Mus musculus Adm (Pro-adrenomedullin)

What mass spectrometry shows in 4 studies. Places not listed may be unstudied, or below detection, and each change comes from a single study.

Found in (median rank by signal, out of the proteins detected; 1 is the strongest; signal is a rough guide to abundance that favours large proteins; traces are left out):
embryonic fibroblasts	no. 3900 of 8800 (1 study)

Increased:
quiescent primary lung fibroblasts from mice, grown to confluence in culture | 450 mOsm/l medium vs 350 mOsm/l control, both at 37 °C | 1.8x (n=2)

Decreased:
quiescent primary lung fibroblasts from mice, grown to confluence in culture | 32 °C vs 37 °C, both in 350 mOsm/l medium | 2.3x (n=2)
allograft tumors of mouse melanoma cells grown in C57BL/6 mice | Ndufs4 knockout vs non-targeting control | 2.2x (n=4)

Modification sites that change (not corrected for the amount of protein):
S51 O-GalNAc glycosylation (P97297): submandibular gland of six-month-old male mice | Galnt3 knockout vs wild type | 1.6x lower (n=2)